Title: raga-1 RAs-related GTP-binding protein A in Caenorhabditis elegans

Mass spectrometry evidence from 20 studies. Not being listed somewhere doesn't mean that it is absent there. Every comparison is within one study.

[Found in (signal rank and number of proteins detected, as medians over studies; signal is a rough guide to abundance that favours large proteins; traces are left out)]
- gonad: no. 1000 of 2500 (1 study)
- whole animal: no. 1400 of 4700 (4 studies, 1000 to 2100)
- dauer larva: no. 1200 of 3100 (1 study)
- embryo: no. 950 of 1900 (1 study)
- young adult: no. 1700 of 4900 (1 study)
- whole body: no. 1800 of 5100 (4 studies, 1500 to 3200)
- adult worm: no. 1100 of 1900 (1 study)
- intestine: no. 1300 of 2100 (1 study)
- whole organism: no. 1800 of 4100 (6 studies, 1200 to 2800)
- larva: no. 1600 of 3300 (1 study)

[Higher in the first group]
- adult day 10 vs adult day 1 [single whole adult Caenorhabditis elegans worms]: 2× (n=10)
- day 5 vs day 1 of adulthood, wild type [whole adult C. elegans worms]: 1.7× (n=4)
- day 15 vs day 1 of adulthood, wild type [whole adult C. elegans worms]: 2.8× (n=4)

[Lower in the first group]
- L3 larvae (exiting dauer) vs dauer larvae [whole daf-2(e1370) mutant Caenorhabditis elegans larvae]: 2.4× (n=3)

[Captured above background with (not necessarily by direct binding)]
- anti-Lys48-linked polyubiquitin IP vs anti-FLAG control IP [immunoprecipitates from wild-type Caenorhabditis elegans at day 5 of adulthood]: quantified only in K48 polyUb IP (n=3)
- GFP-SNA-1 anti-GFP pull-down vs control beads [immunoprecipitates from embryonic extract of Caenorhabditis elegans expressing GFP-tagged SNA-1]: quantified only in SNA-1 pull-down (n=3)